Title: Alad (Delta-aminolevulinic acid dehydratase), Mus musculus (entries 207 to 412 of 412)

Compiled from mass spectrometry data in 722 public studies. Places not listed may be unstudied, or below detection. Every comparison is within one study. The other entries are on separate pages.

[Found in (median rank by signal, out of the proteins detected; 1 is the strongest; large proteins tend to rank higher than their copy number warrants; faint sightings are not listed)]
primary myoblasts; #2200 of 6000 (1 study)
pericytes; #2000 of 5000 (1 study)
lens; #1600 of 3100 (2 studies)
circle of Willis; #1800 of 4000 (1 study)
B16 cells; #2200 of 5600 (1 study)
spinal cord neural stem cells; #2100 of 5400 (1 study)
RAW264.7 cells (Mus musculus with Streptococcus suis); #1600 of 2800 (1 study)
embryo head; #2500 of 7400 (1 study)
medial prefrontal cortex; #1400 of 2400 (1 study)
marginal zone B cells; #2100 of 4900 (1 study)
splenic marginal zone B cells; #2100 of 4900 (1 study)
MIN6 cells; #2300 of 5600 (2 studies, 2100 to 2500)
splenic red pulp macrophages; #2400 of 6400 (1 study)
synovial fluid; #1300 of 2000 (1 study)
peritoneal mast cells; #2100 of 4700 (1 study)
lineage-negative bone marrow cells; #1900 of 4000 (1 study)
nucleus pulposus; #2000 of 4300 (1 study)
ear dermis; #1300 of 2000 (1 study)
muscle satellite cells; #1600 of 2700 (1 study)
spleen T cells; #1800 of 3300 (1 study)
activated CD4+ T cells; #2100 of 4600 (2 studies, 1500 to 2700)
calvarial osteoblasts; #2100 of 4800 (1 study)
preosteoclasts; #2300 of 5600 (1 study)
J774A.1 cells; #2400 of 5900 (1 study)
neural stem cells; #2000 of 4000 (3 studies, 1100 to 2200)
sublingual gland; #2000 of 3900 (1 study)
astrocytes; #2500 of 6200 (1 study)
fibroblasts; #2600 of 6400 (2 studies, 1300 to 3900)
bone marrow pro/pre-B cells; #2100 of 4200 (1 study)
blood myeloid cells; #2500 of 6000 (1 study)
B16-F10 cells; #2800 of 7400 (1 study)
aortic root; #1600 of 2400 (1 study)
cancer-associated fibroblasts; #2400 of 5500 (1 study)
cortical GFP-negative cells; #2300 of 4700 (1 study)
forebrain; #2900 of 7600 (1 study)
Purkinje cells; #1700 of 2600 (1 study)
cortical neurons; #2600 of 5800 (6 studies, 1500 to 5000)
Th17 cells; #1900 of 3100 (1 study)
quadriceps muscle; #2400 of 4700 (2 studies, 1900 to 2900)
prefrontal cortex; #2600 of 5600 (4 studies, 1900 to 3100)
paw skin; #2900 of 6900 (2 studies, 2400 to 3500)
MutuDC cells; #2800 of 6400 (1 study)
immortalized bone marrow-derived macrophages; #2500 of 5100 (3 studies, 2400 to 3400)
fetal liver HSPCs; #2200 of 3800 (1 study)
BV-2 cells; #3000 of 7100 (2 studies, 1700 to 4300)
hippocampal neurons; #3100 of 7300 (2 studies, 2500 to 3600)
lymph node fibroblastic reticular cells; #1900 of 2800 (1 study)
colon epithelial cells; #2800 of 5800 (4 studies, 1500 to 2900)
mammary xenograft tumor (Homo sapiens with Mus musculus); #3300 of 8100 (1 study)
activated splenocytes; #2600 of 5000 (1 study)
IMG microglial cells; #3300 of 7700 (2 studies, 3000 to 3500)
immortalized macrophages; #2600 of 4900 (1 study)
cortico-hippocampal neurons; #2300 of 3800 (1 study)
bone marrow neutrophils; #2300 of 3700 (2 studies, 2200 to 2400)
naive CD4+ T cells; #2400 of 3800 (2 studies, 2000 to 2800)
Hoxb8 progenitor cells; #2700 of 4800 (1 study)
T-cell blasts; #2500 of 4100 (1 study)
peritoneal exudate cells; #2700 of 4700 (1 study)
embryonic stem cells; #2800 of 5000 (23 studies, middle half 2100 to 3100)
bone marrow-derived macrophages; #3200 of 6200 (7 studies, 1500 to 4200)
CGR8 cells; #3100 of 6000 (1 study)
peritoneal macrophages; #3300 of 6800 (1 study)
microglia; #3200 of 6300 (7 studies, 1900 to 4800)
hippocampal CA pyramidal cell layer; #2600 of 3800 (1 study)
bone marrow monocytes; #2700 of 4100 (1 study)
liver sinusoidal endothelial cells; #3400 of 6500 (1 study)
dentate gyrus granule cell layer; #2600 of 3700 (1 study)
hippocampal graft (Homo sapiens with Mus musculus); #3800 of 7600 (1 study)
Paneth cells; #3000 of 4600 (1 study)
BMA3.1A7 cells; #3300 of 5500 (1 study)
liver-recruited macrophages; #3100 of 4600 (1 study)
gastric epithelial cells; #3000 of 4400 (1 study)
pancreatic cancer cells; #3900 of 7100 (1 study)
spinal cord macrophages; #4300 of 8400 (1 study)
γδT17 cells; #3700 of 6100 (1 study)
AML cells; #3700 of 5600 (1 study)
ML-1 cells; #4400 of 7000 (1 study)

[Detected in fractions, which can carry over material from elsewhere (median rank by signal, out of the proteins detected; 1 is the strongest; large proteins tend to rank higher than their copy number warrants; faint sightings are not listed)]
liver, cytoplasm; #300 of 6600 (1 study)
primary hepatocytes, culture medium; #230 of 2900 (1 study)
Renca cells, extracellular vesicles; #230 of 840 (1 study)
C2C12 cells, cytoplasm; #680 of 6900 (1 study)
liver, membranes; #510 of 3500 (1 study)
Neuro-2a cells, soluble fraction; #330 of 1300 (1 study)
embryonic fibroblasts, culture medium; #310 of 1000 (1 study)
small intestinal epithelial cells, cytosol; #680 of 4900 (1 study)
liver, post-nuclear supernatant; #610 of 3800 (1 study)
testis, 80S ribosomes; #380 of 1400 (1 study)
brain endothelial cells, culture medium; #480 of 2000 (1 study)
cortical cultures, culture medium (Mus musculus with Human alphaherpesvirus 1); #550 of 2600 (1 study)
hippocampus, cytosol; #960 of 7800 (1 study)
cerebral cortex, cytosol; #990 of 8200 (1 study)
cortical cultures, culture medium; #610 of 2500 (1 study)
bone marrow, cytoplasm; #1100 of 7300 (1 study)
gonadal white adipocytes, culture medium; #1000 of 6900 (1 study)
neocortex, 80S ribosomes; #640 of 2200 (1 study)
gastrocnemius muscle, soluble fraction; #920 of 4300 (1 study)
mesothelial cells, cytosol; #950 of 4200 (1 study)
stem cells, chromatin; #960 of 4300 (1 study)
retina photoreceptor segments, photoreceptor segments; #860 of 3000 (1 study)
hepatic stellate cells, cytosol; #880 of 3100 (1 study)
retina outer nuclear layer, outer nuclear layer; #900 of 3200 (1 study)
brain microvessels, microvascular fragments; #1700 of 9100 (1 study)
brain, synaptoneurosomes; #1200 of 4300 (1 study)
MH-S cells, extracellular vesicles; #1200 of 4300 (1 study)
heart left ventricle, soluble fraction; #1400 of 5500 (1 study)
cerebral cortex, synaptosomes; #1800 of 8100 (1 study)
striatum, synaptosomes; #1800 of 7800 (1 study)
hippocampus, synaptosomes; #2300 of 8100 (1 study)

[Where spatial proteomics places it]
cytoplasm; liver

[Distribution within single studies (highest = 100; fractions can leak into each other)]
podocytes 100, mesangial cells 49, glomerular endothelial cells 33
kidney 100, spleen 82, lung 69, thymus 40
BV-2 cells 100, cultured microglia 65, microglia 29
liver 100, kidney 36, brain 22
liver 100, gonadal adipose tissue 82, heart 68, subcutaneous white adipose tissue 59, down to lung 13
sciatic nerve 100, dorsal spinal cord 70, dorsal root ganglion 48, paw skin 24
fractions of neural stem cells: cytosol 100, whole 45, nucleus 9
fractions of 4T1 cells: motile vesicles 100, large extracellular vesicles 82, 2800 g pellet 73, blebbisomes 38, down to small extracellular vesicles 21

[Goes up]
FOXO inhibitor vs none, both under mTOR inhibitor for 5 days [single pre-implantation mouse embryos]: 1.9x (n=4)
5 days after Trypanosoma brucei brucei infection vs before infection, in haptoglobin-knockout mice [blood plasma of haptoglobin-knockout mice]: 2.2x (n=4)
12 days after Trypanosoma brucei brucei infection vs before infection, in control Black mice [blood plasma of C57BL/6 (Black) mice]: 4x (n=3)
CD3/CD28 stimulation for 48 h vs not stimulated, Foxk1 knockout [CD8+ T cells from wild-type mice]: 1.9x (n=4)
ZNG1 mutant vs wild type, both with Beng50 [cultured mouse cells with mutant ZNG1 vs cultured mouse cells with wild-type ZNG1]: 1.5x (n=4)
120 h vs 0 h [mouse embryonic stem cell-derived gastruloids]: 1.6x (n=3)
differentiated enterocyte-like state (Wnt inhibition with IWP-2) vs crypt-like state (Wnt stimulation with CHIR99021) [mini-gut organoids grown from mouse Lgr5+ intestinal stem cells in Matrigel]: 1.8x (n=3)
differentiated (Wnt inhibition, IWP-2) vs crypt-like (Wnt stimulation, CHIR99021) [mini-gut organoids grown in Matrigel from mouse Lgr5+ intestinal stem cells]: 1.8x (n=3)
4 weeks vs 1 week of age [kidney of C57BL/6J mice]: 1.7x (n=10)
postnatal day 30 vs postnatal day 1, wild type [whole lenses of postnatal day 30 C57BL/6J mice vs whole lenses of postnatal day 1 C57BL/6J mice]: 1.5x (n=3)
Slc6a6 (TauT) knockout vs wild type [Lin-negative leukemia stem cells sorted from spleens of leukemic mice]: 1.6x (n=5)
NPLC0393 vs no NPLC0393, both with CCl4 [liver of male C57BL/6 mice]: 1.4x (n=3)
4 weeks vs 1 week of age [liver of C57BL/6J mice]: 2.3x (n=10)
activated (CD11a-positive) vs control (CD11a-negative) CD4+ T cells, in P2rx7 knockout mice [flow-sorted splenic CD4+ T cells from Plasmodium chabaudi-infected mice at day 6 of infection]: quantified only in P2rx7-/- activated (n=3)

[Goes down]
Lactobacillus reuteri lysate vs untreated, day 8 of differentiation [3T3-L1 adipocytes differentiated in culture]: 1.9x (n=4)
activated vs naive [primary B cells from mouse lymph nodes]: 1.5x (n=3)
adenine-induced chronic kidney disease vs control diet, both vehicle-treated [tibial bone marrow of adult male C57BL/6JCrl mice]: 1.8x (n=5)
wild-type C. rodentium-attached cells (6 dpi) vs uninfected [EpCAM+ colonic epithelial cells sorted from distal colon of C57BL/6 mice]: 2.2x (n=3)
CRM12 C. rodentium-attached cells (6 dpi) vs uninfected [EpCAM+ colonic epithelial cells sorted from distal colon of C57BL/6 mice]: 2.1x (n=3)
Hpb infection (day 14) vs naive, in mast cell ST2 cKO mice [duodenum of adult MCPT5Cre x ST2f/f mast cell ST2 conditional knockout mice]: 1.6x (n=4)
CYLD-deficient vs wild-type, day 3 of reprogramming [mouse embryonic fibroblasts and early iPSC colonies during reprogramming with Yamanaka factors]: 2.7x (n=3)
CYLD-deficient vs wild-type, day 4 of reprogramming [mouse embryonic fibroblasts and early iPSC colonies during reprogramming with Yamanaka factors]: 2.7x (n=3)
2iL to serum/LIF for 7 days vs 2iL [mouse E14Tg2a embryonic stem cells]: 1.6x (n=3)
CHIR99021 only (PD0325901 withdrawn) for 1 day vs 2iL [mouse E14Tg2a embryonic stem cells]: 1.6x (n=3)
mTOR inhibitor (48 h) vs untreated [mouse E14 embryonic stem cells]: 2x (n=3)
8 weeks high-fat diet vs 8 weeks regular chow [epididymal visceral white adipose tissue of mice]: 2.4x (n=5)
4 weeks high-fat diet then 4 weeks chow vs 8 weeks regular chow [epididymal visceral white adipose tissue of mice]: 2.4x (n=5)
RDEB vs wild type, 3-4 weeks old [forepaws of mice]: 2.1x (n=3)
Bud23 knockout (Mck-Cre) vs Cre-negative littermate control [hearts of 26-day-old Bud23 fl/fl mice]: 1.9x (n=3)
hypoxia (10% O2) 48 h vs normoxia [mouse HL-1 cardiomyocyte cells]: 1.8x (n=3)
day 4 neutrophils vs day 0 progenitors, control cells [neutrophils differentiated from mouse Hoxb8 cells for 4 days vs mouse Hoxb8 cell-derived progenitors, before differentiation]: 2.6x (n=3)
wild-type Citrobacter rodentium infection vs uninfected [intestinal epithelial cells isolated from the colon of mice]: 1.3x (n=2)
unilateral ureteral obstruction vs sham operation [kidney of adult mice]: 1.7x (n=5)
DEN-induced tumor vs saline-treated liver [mitochondria isolated from liver of adult C3H/HeJ mice]: 2.1x (n=8)
DEN-induced tumor vs nontumor tissue of DEN-treated mice [mitochondria isolated from liver of adult C3H/HeJ mice]: 1.9x (n=9)
SEKI melanoma xenograft cachexia vs tumour-free controls, females [liver of BALB/c nude mice]: 1.6x (n=2)
SEKI melanoma xenograft cachexia vs tumour-free controls, males [liver of BALB/c nude mice]: 1.6x (n=2)
CCl4 vs olive oil control [liver of male C57BL/6 mice]: 1.5x (n=3)
MYC-driven hepatocellular carcinoma (MYC on) vs normal liver (MYC off) [liver of LAP-tTA/tetO-MYC mice]: 2.6x (n=9)
hepatocyte Tsc1 knockout vs wild type [livers of adult female mice after 24 h fasting]: 1.4x (n=4)
hepatocyte Tsc1 knockout with RagA GTP vs wild type [livers of adult female mice after 24 h fasting]: 1.8x (n=4)
high-fat diet vs regular chow diet, 6 months [liver of Ldlr-deficient mice]: 1.8x (n=6)
hepatocyte-specific Atg7 knockout vs control [cytoplasmic fraction of livers from 3-month-old C57BL/6 mice]: 1.5x
long-acting glucagon analogue vs vehicle, chow diet [liver of mice]: 1.7x (n=4)
long-acting glucagon analogue vs vehicle, wild type on high-fat diet [liver of mice]: 1.9x (n=4)
IL-4 vs untreated [cultured primary mouse mast cells]: 2x (n=4)
IgE and IL-4 vs untreated [cultured primary mouse mast cells]: 1.5x (n=4)
osmotic stress (sucrose 450 mosm/L, 24 h) vs control medium, both mock transfected [mouse embryonic fibroblast (MEF) cells]: 2.3x (n=5)
osmotic stress (sucrose 450 mosm/L, 24 h) vs control medium, both Bpgm knockdown [mouse embryonic fibroblast (MEF) cells]: 3.2x (n=5)
valinomycin with oleic acid vs valinomycin alone [mouse NIH-3T3 fibroblasts]: 6.3x (n=3)
BB94 vs DMSO [conditioned medium of cultured pancreatic cancer cells derived from KPCP mouse tumors]: 1.6x (n=3)
Ube2h conditional knockout (Vav1-Cre) vs wild type [sorted blood reticulocytes of mice]: 1.5x (n=3)
Maea conditional knockout (Vav1-Cre) vs wild type [sorted blood reticulocytes of mice]: 1.3x (n=2)
Pkp2 conditional knockout vs control [right ventricle of mice]: 1.5x (n=5)
imiquimod with vehicle gel vs vehicle gel only [back skin of adult mice]: 2.5x (n=6)
zygotene vs leptotene spermatocytes [sorted male germ cells from mouse testis]: 2.5x (n=3)
4 weeks vs 1 week of age [spleen of C57BL/6J mice]: 2.5x (n=10)
8 weeks vs 4 weeks of age [spleen of C57BL/6J mice]: 2.3x (n=10)
smooth muscle-specific LRP1 knockout vs wild type [superior mesenteric artery of 14-week-old mice]: quantified only in wild type (n=4)
female vs male, in aged mice [tear fluid of C57BL/6 mice]: 1.5x (n=9)
high-fat diet vs control diet [visceral white adipose tissue of adult male C57BL/6 mice]: 2.4x (n=6)
high-fat diet in low responders vs control diet [visceral white adipose tissue of adult male C57BL/6 mice]: 1.8x (n=6)

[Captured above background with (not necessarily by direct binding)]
TMEM192-3xHA anti-HA LysoIP vs untagged background, cells without human APOE [anti-HA lysosome immunoprecipitates from mouse Neuro-2a neuroblastoma cells]: 7.7x (n=3)
TMEM192-3xHA anti-HA LysoIP vs untagged background, cells expressing human APOE3 [anti-HA lysosome immunoprecipitates from mouse Neuro-2a neuroblastoma cells]: 12x (n=3)
B2 SINE 3' fragment RNA pull-down vs biotin-only pull-down [sciatic nerve axoplasm of mice, pulled down with biotinylated RNA]: 2.4x (n=3)

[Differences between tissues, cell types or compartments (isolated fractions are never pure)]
MoVes vs small EVs [extracellular vesicles from mouse 4T1 breast cancer cells]: 5.3x higher (n=3)
brain capillary fraction vs whole brain lysate [Mus musculus]: 2.4x lower (n=4)
GFP-positive interneurons vs GFP-negative cells, both sham [Mus musculus]: 1.6x lower (n=6)
cTECs vs mTECs [Mus musculus]: 1.3x higher (n=3)
kidney vs brain [Mus musculus]: 1.6x higher (n=2)
kidney vs liver, ZT10 [Mus musculus nuclear extract]: 2x lower (n=3)
lobule layer 8 vs lobule layer 1 [hepatocytes sorted by CD73 and E-cadherin from mouse liver]: 2.1x lower (n=5)
liver vs brain [Mus musculus]: 4.6x higher (n=2)
lung vs kidney [Mus musculus]: 1.7x lower (n=3)
lung vs liver [Mus musculus membranes]: 2.3x lower (n=3)
lung vs liver, ZT10 [Mus musculus nuclear extract]: 4.4x lower (n=3)
nucleus vs whole cell input [mouse neural stem cells]: 5x lower (n=4)
nucleus vs cytosol [mouse neural stem cells]: 11x lower (n=4)
sorted mast cells vs total peritoneal exudate cells [Mus musculus]: 2.2x higher (n=6)
podocytes vs endothelial cells [Mus musculus]: 3x higher (n=5)
preCFU-E vs preMegE, both wild type [Mus musculus]: 1.9x higher (n=3)
right atrium vs right ventricle [heart tissue of mice]: 1.6x lower (n=3)
exosomes vs parental cell lysate [Mus musculus T-cell blasts]: 2x higher (n=3)
thymus vs spleen [Mus musculus]: 2.4x lower (n=3)

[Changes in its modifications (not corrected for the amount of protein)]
S215 phosphorylation (P10518): TNF vs untreated, both insulin-stimulated [mouse 3T3-L1 adipocytes differentiated in culture]: 1.5x lower (n=4)
S215 phosphorylation (P10518): TNF vs untreated, both unstimulated [mouse 3T3-L1 adipocytes differentiated in culture]: 1.5x lower (n=4)
S215 phosphorylation (P10518): long-acting glucagon analogue vs vehicle, chow diet [liver of mice]: 1.9x lower (n=4)
S215 phosphorylation (P10518): long-acting glucagon analogue vs vehicle, wild type on high-fat diet [liver of mice]: 2.8x lower (n=4)
S215 phosphorylation (P10518): 450 mOsm/l medium vs 350 mOsm/l control, both at 37 °C [quiescent primary lung fibroblasts from mice, grown to confluence in culture]: 1.4x lower (n=2)